# Proteome of stripped spermatozoa compared with testis in European perch (Perca fluviatilis) (1 to 293 of 586)

Mature male European perch were stripped of sperm during the natural spawning season and then dissected to collect a gonad (testis). Proteins from the spermatozoa and the whole testis were measured by label-free data-independent mass spectrometry. Sperm are transcriptionally silent, flagellated cells, while the testis also contains somatic tissue such as the smooth-muscle-like cells and connective tissue of the organ wall and ducts.

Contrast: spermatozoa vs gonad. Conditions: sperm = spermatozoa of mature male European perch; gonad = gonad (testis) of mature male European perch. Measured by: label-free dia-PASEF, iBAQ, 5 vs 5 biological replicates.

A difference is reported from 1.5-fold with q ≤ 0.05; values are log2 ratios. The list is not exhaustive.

Of 3130 proteins compared, 372 were higher and 214 lower in “sperm” than in “gonad”.

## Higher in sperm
- PFLUV_G00172040, NACHT domain-containing protein  +6.7, 5/5 agree
- A0A484CQW9, Vesicle-associated membrane protein-associated protein A  +6.1, 5/5 agree
- A0A6A5FS16, Ubiquitin carboxyl-terminal hydrolase  +5.9, 5/5 agree
- A0A484C130, Importin N-terminal domain-containing protein  +5.6, 5/5 agree
- A0A6A5DTE3, PITH domain-containing protein  +5.5, 5/5 agree
- A0A484D4Q1, Tyrosine specific protein phosphatases domain-containing protein  +5.5, 5/5 agree
- A0A6A5DWR1, Aconitate hydratase, mitochondrial  +5.5, 5/5 agree
- PFLUV_G00273430, DM10 domain-containing protein  +5.3, 5/5 agree
- A0A6A5E8C8, acetyl-CoA C-acetyltransferase  +5.3, 5/5 agree
- A0A6A5EL92, Sushi domain-containing protein  +5.2, 5/5 agree
- A0A6A5FDE5, Nucleoside diphosphate kinase homolog 7  +5.1, 5/5 agree
- A0A484CAQ6, Histidine kinase/HSP90-like ATPase domain-containing protein  +5.1, 5/5 agree
- A0A484CM73, RuvB-like helicase  +5.1, 5/5 agree
- A0A6A5E9P8, Armadillo repeat-containing domain-containing protein  +5.0, 5/5 agree
- A0A6A5FCZ4, MSP domain-containing protein  +5.0, 5/5 agree
- A0A6A5E4H5, Aldehyde dehydrogenase domain-containing protein  +4.9, 5/5 agree
- A0A484DK58, T-complex protein 1 subunit gamma  +4.9, 5/5 agree
- A0A6A5EMU7, glutathione transferase  +4.9, 5/5 agree
- A0A484C8D6, methylmalonate-semialdehyde dehydrogenase (CoA acylating)  +4.8, 5/5 agree
- A0A6A5EBS0, peptidylprolyl isomerase  +4.7, 5/5 agree
- PFLUV_G00260600, Uncharacterized protein  +4.7, 5/5 agree
- A0A6A5ECM3, Tubulin alpha chain  +4.7, 5/5 agree
- A0A6A5E582, BTB domain-containing protein  +4.6, 5/5 agree
- PFLUV_G00158980, Tektin  +4.6, 5/5 agree
- A0A6A5EHJ6, Coiled-coil domain-containing protein 151  +4.6, 5/5 agree
- A0A6A5E289, Anterior gradient 1  +4.6, 5/5 agree
- PFLUV_G00053290, Tubulin alpha chain  +4.5, 5/5 agree
- A0A6A5FNY6, AAA+ ATPase domain-containing protein  +4.5, 5/5 agree
- A0A6A5F9G6, 14-3-3 domain-containing protein  +4.5, 5/5 agree
- A0A6A5E567, glutamate dehydrogenase  +4.5, 5/5 agree
- A0A6A5EKP7, Translin  +4.5, 5/5 agree
- A0A6A5E2Z2, Amidohydrolase-related domain-containing protein  +4.5, 5/5 agree
- PFLUV_G00032660, Meiosis-specific nuclear structural protein 1  +4.5, 5/5 agree
- A0A6A5F9X6, Sodium/potassium-transporting ATPase subunit beta  +4.4, 5/5 agree
- EPR50_G00128410, Coiled-coil domain-containing protein 39  +4.4, 5/5 agree
- PFLUV_G00023950, Heat shock cognate 70  +4.4, 5/5 agree
- A0A6A5FIG3, Aspartate aminotransferase  +4.4, 5/5 agree
- A0A6A5E6B6, Ribose-phosphate pyrophosphokinase 1  +4.4, 5/5 agree
- A0A6A5DUZ7, T-complex protein 1 subunit zeta  +4.4, 5/5 agree
- A0A6A5EYP0, 6-phosphogluconolactonase  +4.4, 5/5 agree
- PFLUV_G00002320, T-complex protein 1 subunit delta  +4.3, 5/5 agree
- A0A6A5FA03, Radial spoke head component 4A  +4.3, 5/5 agree
- A0A6A5E8T3, Dynein light chain 1, axonemal  +4.3, 5/5 agree
- PFLUV_G00164760, Sperm-associated antigen 17  +4.3, 5/5 agree
- A0A6A5E4Q0, MPN domain-containing protein  +4.3, 5/5 agree
- A0A6A5FME2, DDB1- and CUL4-associated factor 1  +4.2, 5/5 agree
- A0A6A5ELM4, Branched-chain-amino-acid aminotransferase  +4.2, 5/5 agree
- A0A6A5EGG1, Thioredoxin domain-containing protein  +4.2, 5/5 agree
- A0A6A5EJM0, Aconitate hydratase, mitochondrial  +4.2, 5/5 agree
- EPR50_G00065310, Ubiquitin carboxyl-terminal hydrolase MINDY  +4.2, 5/5 agree
- A0A6A5FHS8, RuvB-like helicase  +4.2, 5/5 agree
- A0A6A5FKX7, Dehydrogenase/reductase SDR family member 11  +4.1, 5/5 agree
- A0A6A5EK86, Uncharacterized protein  +4.1, 5/5 agree
- PFLUV_G00270700, C2H2-type domain-containing protein  +4.1, 5/5 agree
- A0A6A5ES87, Tektin  +4.1, 5/5 agree
- A0A6A5FMS3, Calcium-transporting ATPase  +4.1, 5/5 agree
- EPR50_G00010890, Malate dehydrogenase  +4.1, 5/5 agree
- A0A6A5F8Q0, EF-hand domain-containing protein  +4.1, 5/5 agree
- A0A6A5F4K3, Axonemal dynein light intermediate polypeptide 1  +4.1, 5/5 agree
- PFLUV_G00218300, creatine kinase  +4.1, 5/5 agree
- A0A6A5FP23, Calpain catalytic domain-containing protein  +4.1, 5/5 agree
- PFLUV_G00193750, J domain-containing protein  +4.1, 5/5 agree
- AK2, Adenylate kinase 2, mitochondrial  +4.1, 5/5 agree
- A0A6A5DW61, Adenylosuccinate synthetase  +4.1, 5/5 agree
- A0A6A5E6X5, 14-3-3 domain-containing protein  +4.1, 5/5 agree
- PFLUV_G00006730, AFP-like domain-containing protein  +4.0, 5/5 agree
- A0A484CF76, Ribose-phosphate pyrophosphokinase N-terminal domain-containing protein  +4.0, 5/5 agree
- A0A484CXZ9, Stress-70 protein, mitochondrial  +4.0, 5/5 agree
- A0A6A5E5H9, ATP-citrate synthase  +4.0, 5/5 agree
- A0A6A5EIH7, DUF4200 domain-containing protein  +4.0, 5/5 agree
- PFLUV_G00144800, D-3-phosphoglycerate dehydrogenase  +3.9, 5/5 agree
- PFLUV_G00002640, Aminopeptidase puromycin sensitive  +3.9, 5/5 agree
- A0A6A5EJM8, AIG1-type G domain-containing protein  +3.9, 5/5 agree
- A0A6A5EXB7, EF-hand domain-containing family member C2  +3.9, 5/5 agree
- A0A6A5FDW0, Potassium channel voltage dependent KCNQ C-terminal domain-containing protein  +3.9, 5/5 agree
- A0A6A5ED22, Uncharacterized protein  +3.8, 5/5 agree
- A0A6A5E4Q1, Tubulin beta chain  +3.8, 5/5 agree
- PFLUV_G00077090, Serpin domain-containing protein  +3.8, 5/5 agree
- PFLUV_G00198930, Sperm-associated antigen 8  +3.8, 5/5 agree
- A0A6A5ECH6, Peptidyl-prolyl cis-trans isomerase  +3.8, 5/5 agree
- A0A484DC86, Transitional endoplasmic reticulum ATPase  +3.8, 5/5 agree
- PFLUV_G00248230, Radial spoke head component 1  +3.7, 5/5 agree
- A0A6A5F234, Hypoxanthine phosphoribosyltransferase  +3.7, 5/5 agree
- EPR50_G00243650, Peptidase M3A/M3B catalytic domain-containing protein  +3.7, 5/5 agree
- A0A484CB96, PARK2 co-regulated  +3.7, 5/5 agree
- EPR50_G00193110, Cytochrome b5 domain-containing protein 1  +3.7, 5/5 agree
- A0A6A5DWU1, 5'-nucleotidase  +3.7, 5/5 agree
- A0A6A5EAB5, T-complex protein 1 subunit epsilon  +3.7, 5/5 agree
- PFLUV_G00233520, Cilia- and flagella-associated protein 99  +3.7, 5/5 agree
- PFLUV_G00176820, heme oxygenase (biliverdin-producing)  +3.7, 5/5 agree
- A0A6A5EKA8, Cytochrome b5 heme-binding domain-containing protein  +3.7, 5/5 agree
- A0A6A5ETL9, Ubiquitin carboxyl-terminal hydrolase  +3.7, 4/4 agree
- A0A6A5FPZ6, Xaa-Pro aminopeptidase 1  +3.6, 5/5 agree
- PFLUV_G00072420, Calponin-homology (CH) domain-containing protein  +3.6, 5/5 agree
- A0A6A5FFZ5, RIB43A-like with coiled-coils protein 2  +3.6, 5/5 agree
- A0A6A5ES81, Dehydrogenase/reductase SDR family member 11  +3.6, 5/5 agree
- PFLUV_G00126430, Electron transfer flavoprotein-ubiquinone oxidoreductase  +3.6, 5/5 agree
- PFLUV_G00068890, Condensin complex subunit 1 C-terminal domain-containing protein  +3.6, 5/5 agree
- A0A6A5FNZ7, Saccharopine dehydrogenase-like oxidoreductase  +3.6, 4/5 agree
- PFLUV_G00258050, Uncharacterized protein  +3.6, 5/5 agree
- A0A6A5EQB6, Phosphoglycerate kinase  +3.6, 5/5 agree
- A0A6A5F0D6, NADH dehydrogenase [ubiquinone] 1 beta subcomplex subunit 7  +3.6, 5/5 agree
- PFLUV_G00121660, ATP synthase subunit O, mitochondrial  +3.6, 5/5 agree
- EPR50_G00104900, F5/8 type C domain-containing protein  +3.6, 5/5 agree
- PFLUV_G00021640, DUS-like FMN-binding domain-containing protein  +3.6, 5/5 agree
- A0A6A5ETY1, Adenylate kinase isoenzyme 1  +3.6, 5/5 agree
- PFLUV_G00105700, Thimet oligopeptidase  +3.6, 5/5 agree
- A0A6A5E3F7, Sperm-associated antigen 6  +3.6, 5/5 agree
- A0A6A5E682, Short/branched chain specific acyl-CoA dehydrogenase, mitochondrial  +3.6, 5/5 agree
- A0A6A5EK28, Ribulose-phosphate 3-epimerase  +3.5, 5/5 agree
- A0A484CHV6, Amidohydrolase-related domain-containing protein  +3.5, 5/5 agree
- PFLUV_G00030560, Bifunctional purine biosynthesis protein ATIC  +3.5, 5/5 agree
- A0A6A5ENZ6, U2A'/phosphoprotein 32 family A C-terminal domain-containing protein  +3.5, 5/5 agree
- A0A484D6K1, Protein Flattop  +3.5, 5/5 agree
- A0A6A5F390, 26S proteasome non-ATPase regulatory subunit 4  +3.5, 5/5 agree
- A0A484C2D2, ATP synthase subunit beta  +3.4, 5/5 agree
- A0A6A5E8N5, H15 domain-containing protein  +3.4, 5/5 agree
- A0A6A5F327, Adenylate kinase 8  +3.4, 5/5 agree
- A0A484D4Q2, Prostaglandin E synthase 3  +3.4, 5/5 agree
- A0A6A5DVL0, TIP41-like protein  +3.4, 5/5 agree
- A0A484C6K6, Palmitoyl-protein thioesterase ABHD10, mitochondrial  +3.4, 5/5 agree
- A0A6A5FJY5, 14-3-3 protein epsilon  +3.4, 5/5 agree
- PFLUV_G00111540, Choline transporter-like protein  +3.4, 5/5 agree
- A0A6A5FL63, 26S proteasome non-ATPase regulatory subunit 8  +3.4, 5/5 agree
- A0A6A5EA78, Translin-associated protein X  +3.4, 5/5 agree
- A0A6A5FNV6, Myeloid leukemia factor 1  +3.4, 5/5 agree
- A0A484C164, Phosphatidylinositol 5-phosphate 4-kinase type-2 alpha  +3.3, 5/5 agree
- PFLUV_G00266590, Nudix hydrolase domain-containing protein  +3.3, 5/5 agree
- A0A6A5EZ27, Outer dynein arm-docking complex subunit 4  +3.3, 5/5 agree

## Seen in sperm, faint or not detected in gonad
- PFLUV_G00260850, H15 domain-containing protein  5/5 replicates
- A0A6A5F8D4, c-Myc-binding protein  5/5 replicates
- A0A6A5E9K3, MORN repeat-containing protein 5  5/5 replicates
- EPR50_G00128540, Profilin  5/5 replicates
- EPR50_G00026910, F-box domain-containing protein  4/5 replicates
- A0A6A5EJS5, GRAM domain-containing protein  5/5 replicates
- PFLUV_G00235840, Uncharacterized protein  5/5 replicates
- A0A6A5EX13, Sushi domain-containing protein  5/5 replicates
- A0A6A5F7S1, SGTA homodimerisation domain-containing protein  5/5 replicates
- A0A6A5FRI4, GP-PDE domain-containing protein  5/5 replicates
- A0A484C5E3, Nucleosome assembly protein 1-like 1  5/5 replicates
- A0A6A5E4S5, Retinol dehydrogenase 12, like  5/5 replicates
- A0A6A5EJ00, Ig-like domain-containing protein  5/5 replicates
- A0A6A5EI25, PCI domain-containing protein  5/5 replicates
- A0A6A5EV71, 26S proteasome non-ATPase regulatory subunit 13  4/5 replicates
- A0A6A5EXP8, Adenylosuccinate lyase  5/5 replicates
- A0A6A5FML5, Protein arginine N-methyltransferase 3  5/5 replicates
- A0A6A5ED98, TOG domain-containing protein  5/5 replicates
- A0A6A5EK60, Methylmalonyl-CoA mutase, mitochondrial  5/5 replicates
- PFLUV_G00190350, Argininosuccinate lyase  5/5 replicates
- A0A6A5E6F5, Propionyl-CoA carboxylase beta chain, mitochondrial  5/5 replicates
- A0A6A5E1Y1, MSP domain-containing protein  5/5 replicates
- A0A484DL79, vesicle-fusing ATPase  5/5 replicates
- A0A6A5F3H3, Rap guanine nucleotide exchange factor 5  5/5 replicates

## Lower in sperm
- A0A6A5FGZ3, Transgelin  -10.1, 5/5 agree
- PFLUV_G00171950, Calponin  -9.0, 4/4 agree
- A0A6A5END0, IF rod domain-containing protein  -8.2, 5/5 agree
- A0A6A5DWS0, Thymosin beta  -7.8, 4/4 agree
- A0A6A5FE47, IF rod domain-containing protein  -7.7, 5/5 agree
- A0A6A5F0S2, Protein S100  -7.5, 3/3 agree
- A0A6A5FNV2, IF rod domain-containing protein  -7.1, 5/5 agree
- PFLUV_G00048360, Alkaline phosphatase  -6.7, 5/5 agree
- EPR50_G00081000, Calponin-homology (CH) domain-containing protein  -6.7, 5/5 agree
- PFLUV_G00123900, PDZ domain-containing protein  -6.5, 5/5 agree
- PFLUV_G00041060, Calpastatin  -6.5, 5/5 agree
- A0A6A5EF40, Calponin-homology (CH) domain-containing protein  -6.5, 2/2 agree
- PFLUV_G00126340, Aspartylglucosaminidase  -6.4, 2/2 agree
- A0A6A5F634, N-acetylneuraminate lyase  -6.3, 5/5 agree
- EPR50_G00013560, IF rod domain-containing protein  -6.1, 4/4 agree
- A0A6A5EBB5, 5-hydroxyisourate hydrolase  -6.1, 5/5 agree
- A0A6A5EX32, Tropomyosin alpha-1 chain  -5.9, 3/3 agree
- A0A6A5DTD7, IF rod domain-containing protein  -5.9, 5/5 agree
- A0A6A5F4W8, K Homology domain-containing protein  -5.8, 5/5 agree
- PFLUV_G00088780, CARD domain-containing protein  -5.8, 3/3 agree
- A0A6A5FIL6, LIM zinc-binding domain-containing protein  -5.8, 4/4 agree
- PFLUV_G00186070, Uncharacterized protein  -5.7, 3/3 agree
- A0A6A5EP85, Scavenger receptor class B member 2  -5.7, 3/3 agree
- PFLUV_G00084810, ACB domain-containing protein  -5.6, 3/3 agree
- A0A484CMQ6, Coronin  -5.6, 2/2 agree
- A0A484CCW0, FERM domain-containing protein  -5.5, 5/5 agree
- A0A6A5EAS3, Peptidyl-prolyl cis-trans isomerase  -5.4, 5/5 agree
- A0A6A5FKW7, RRM domain-containing protein  -5.3, 5/5 agree
- EPR50_G00081970, RRM domain-containing protein  -5.2, 5/5 agree
- A0A6A5FBU1, alkaline phosphatase  -5.2, 5/5 agree
- A0A6A5E0N7, Metavinculin  -5.1, 5/5 agree
- A0A484CPH1, Septin  -5.1, 5/5 agree
- PFLUV_G00105270, Uncharacterized protein  -5.0, 4/4 agree
- PFLUV_G00262990, Protein phosphatase 1 regulatory subunit  -5.0, 3/3 agree
- A0A6A5F562, EF-hand domain-containing protein  -5.0, 3/3 agree
- PFLUV_G00010270, Uncharacterized protein  -5.0, 5/5 agree
- A0A484CDB6, Eukaryotic translation initiation factor 5A  -4.9, 5/5 agree
- EPR50_G00079800, Agrin  -4.9, 5/5 agree
- A0A6A5EJY2, S100/CaBP-9k-type calcium binding subdomain domain-containing protein  -4.8, 3/3 agree
- A0A6A5EAA2, Nucleoplasmin core domain-containing protein  -4.7, 2/2 agree
- A0A6A5ECD5, Caldesmon 1b  -4.6, 3/3 agree
- A0A484D063, Cystathionine gamma-lyase  -4.6, 3/3 agree
- A0A484DKL5, Beta-actin  -4.5, 4/4 agree
- A0A484CL35, RRM domain-containing protein  -4.4, 4/4 agree
- PFLUV_G00246090, Globin domain-containing protein  -4.4, 5/5 agree
- A0A6A5EM95, Tropomyosin beta chain  -4.4, 5/5 agree
- A0A484CZV7, Epidermal growth factor receptor substrate 15  -4.4, 3/3 agree
- A0A6A5EU77, Nucleolin  -4.4, 5/5 agree
- A0A6A5E7N4, A kinase-anchoring proteins AKAP-5 and AKAP-12 calmodulin (CaM)-binding domain-containing protein  -4.3, 5/5 agree
- PFLUV_G00039100, FBA domain-containing protein  -4.2, 4/4 agree
- A0A6A5EF66, Fatty acid-binding protein, brain  -4.2, 4/4 agree
- A0A6A5DWB3, LIM and SH3 domain protein 1  -4.2, 2/2 agree
- A0A6A5DY38, Septin-type G domain-containing protein  -4.2, 5/5 agree
- A0A6A5E9V7, RRM domain-containing protein  -4.2, 3/3 agree
- A0A484CX41, RRM domain-containing protein  -4.2, 3/3 agree
- A0A6A5EH62, Myosin tail domain-containing protein  -4.1, 5/5 agree
- EPR50_G00173810, V-type proton ATPase subunit G  -4.1, 5/5 agree
- PFLUV_G00190990, HMG box domain-containing protein  -4.1, 3/3 agree
- PFLUV_G00087570, Apolipoprotein C-IV  -4.0, 3/3 agree
- A0A6A5FLF4, Enoyl CoA hydratase 1, peroxisomal  -3.9, 5/5 agree
- A0A6A5DPS3, Granulins domain-containing protein  -3.9, 3/3 agree
- A0A484CAE1, RRM domain-containing protein  -3.9, 4/4 agree
- A0A484D885, Zyxin  -3.8, 3/3 agree
- A0A6A5F5N6, NADH dehydrogenase [ubiquinone] 1 alpha subcomplex subunit 13  -3.8, 4/4 agree
- A0A6A5EIZ3, Eukaryotic translation initiation factor 3 subunit C  -3.7, 3/3 agree
- A0A6A5E7G2, Paralemmin-1  -3.7, 2/2 agree
- A0A6A5EMF7, SH3 domain-containing protein  -3.7, 5/5 agree
- A0A484CZI8, Hyaluronan/mRNA-binding protein domain-containing protein  -3.7, 2/2 agree
- A0A484DJ06, Uncharacterized protein  -3.7, 3/3 agree
- PFLUV_G00170680, Ig-like domain-containing protein  -3.7, 4/4 agree
- A0A6A5F001, Palmitoyl-protein thioesterase 1  -3.7, 2/2 agree
- A0A6A5EKM0, Syntaxin-7  -3.6, 5/5 agree
- A0A6A5EPI0, Sulfatase N-terminal domain-containing protein  -3.6, 4/4 agree
- A0A6A5FPC9, VIT domain-containing protein  -3.6, 3/3 agree
- A0A6A5FLB1, RNA helicase  -3.6, 2/2 agree
- A0A6A5EG58, ACTC protein  -3.6, 4/4 agree
- PFLUV_G00021130, N-acetylated alpha-linked acidic dipeptidase 2  -3.6, 3/3 agree
- A0A484C8T3, LsmAD domain-containing protein  -3.5, 3/3 agree
- PFLUV_G00157170, EF-hand domain-containing protein  -3.5, 3/3 agree
- A0A6A5E9E6, Uncharacterized protein  -3.5, 2/2 agree
- PFLUV_G00054350, Uncharacterized protein  -3.5, 3/3 agree
- A0A484CN39, 1-alkyl-2-acetylglycerophosphocholine esterase  -3.4, 2/2 agree
- PFLUV_G00178600, Globin domain-containing protein  -3.3, 5/5 agree
- A0A6A5E206, ATP synthase peripheral stalk subunit F6  -3.3, 5/5 agree
- A0A6A5FK14, RanBP2-type domain-containing protein  -3.3, 5/5 agree
- A0A6A5DPS8, NHP2-like protein 1  -3.2, 5/5 agree
- A0A6A5F2T9, Transcription factor BTF3  -3.2, 5/5 agree
- PFLUV_G00276900, CD99 molecule  -3.2, 2/2 agree
- A0A6A5E3Q3, Enoyl reductase (ER) domain-containing protein  -3.2, 5/5 agree
- A0A6A5FIE0, Dynactin subunit 2  -3.2, 5/5 agree
- EPR50_G00160230, 2',3'-cyclic-nucleotide 3'-phosphodiesterase  -3.2, 5/5 agree
- A0A6A5EWQ7, hydroxymethylbilane synthase  -3.1, 5/5 agree
- A0A6A5ENF8, IF rod domain-containing protein  -3.1, 5/5 agree
- A0A6A5E3P2, Ectonucleoside triphosphate diphosphohydrolase 1  -3.0, 3/3 agree
- A0A6A5F6S0, UBX domain-containing protein 1  -3.0, 4/4 agree
- A0A6A5FFW6, SH3 domain-containing protein  -3.0, 4/4 agree
- A0A484D567, EF-hand domain-containing protein  -2.9, 5/5 agree
- A0A6A5FMT5, Transketolase  -2.9, 5/5 agree
- A0A484D363, C2H2-type domain-containing protein  -2.9, 2/2 agree
- PFLUV_G00090240, Cathepsin K  -2.9, 5/5 agree
- PFLUV_G00098630, Protein phosphatase 1 regulatory subunit  -2.9, 5/5 agree
- PFLUV_G00150150, Uncharacterized protein  -2.9, 5/5 agree
- EPR50_G00187390, HBS1-like protein  -2.9, 2/2 agree
- A0A6A5DNH6, Lumican  -2.8, 5/5 agree
- A0A6A5DM06, Uncharacterized protein  -2.8, 4/4 agree
- PFLUV_G00017430, PDZ domain-containing protein  -2.8, 4/4 agree
- A0A6A5DQD9, RRM domain-containing protein  -2.8, 4/4 agree
- A0A6A5FBT0, Annexin  -2.8, 5/5 agree
- A0A484C3U1, VWFA domain-containing protein  -2.8, 4/4 agree
- A0A484DJJ7, Alpha-mannosidase  -2.8, 5/5 agree
- PFLUV_G00246070, Globin domain-containing protein  -2.8, 3/3 agree
- A0A6A5FA65, 2-iminobutanoate/2-iminopropanoate deaminase  -2.8, 5/5 agree
- A0A6A5F1Y9, Collagen IV NC1 domain-containing protein  -2.8, 4/4 agree
- A0A6A5EBM1, PX domain-containing protein  -2.7, 3/3 agree
- A0A6A5F8D3, DEUBAD domain-containing protein  -2.7, 5/5 agree
- A0A6A5FHP8, Uncharacterized protein  -2.7, 3/3 agree
- A0A6A5FDE6, non-specific protein-tyrosine kinase  -2.7, 2/2 agree
- A0A484CWW5, Septin  -2.7, 5/5 agree
- A0A6A5EJ98, Septin-type G domain-containing protein  -2.7, 3/3 agree
- A0A484D2C4, TRUD domain-containing protein  -2.7, 4/4 agree
- A0A6A5FRH5, DM14 domain-containing protein  -2.6, 5/5 agree
- A0A6A5E155, Small ribosomal subunit protein uS7  -2.6, 4/4 agree
- A0A6A5DR86, Reticulon  -2.6, 5/5 agree
- A0A6A5DX22, Casein kinase substrate phosphoprotein PP28 domain-containing protein  -2.6, 5/5 agree
- A0A6A5FC66, Retinal dehydrogenase 2  -2.5, 5/5 agree
- A0A484C9K7, Uncharacterized protein  -2.5, 3/3 agree
- A0A484DNN8, Large ribosomal subunit protein P2  -2.5, 4/4 agree
- PFLUV_G00076090, Vinexin-like  -2.5, 3/3 agree

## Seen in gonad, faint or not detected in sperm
- A0A6A5EGY5, Protein CDV3 homolog  4/5 replicates
- A0A6A5EEV0, Small nuclear ribonucleoprotein Sm D3  5/5 replicates
- A0A6A5FKD9, Small nuclear ribonucleoprotein E  4/5 replicates
- A0A6A5F068, PITH domain-containing protein  4/5 replicates
- A0A6A5FNP8, Ragulator complex protein LAMTOR1  5/5 replicates
- A0A6A5E429, Carbonic anhydrase  4/5 replicates
- A0A6A5E8X8, Occludin  5/5 replicates
- A0A6A5FR70, Sialate O-acetylesterase domain-containing protein  5/5 replicates
- A0A6A5DQM9, Glia maturation factor  4/5 replicates
- A0A6A5EEE3, Secretagogin  5/5 replicates
- A0A484C5V9, Thymopoietin a  5/5 replicates
- PFLUV_G00166520, SAP domain-containing protein  4/5 replicates

Proteins of the sperm flagellum and axoneme, including tektin, tubulin alpha chains, coiled-coil domain-containing protein 151, a DM10 domain protein, MORN repeat-containing protein 5 and nucleoside diphosphate kinase homolog 7, are higher in spermatozoa. The testis side is dominated by contractile and cytoskeletal proteins such as transgelin, calponin, tropomyosin and several intermediate filaments, which reflects the somatic tissue of the whole organ, not a change within germ cells. Many identifications rely on sequences from the closely related yellow perch, so several names are domain-based placeholders.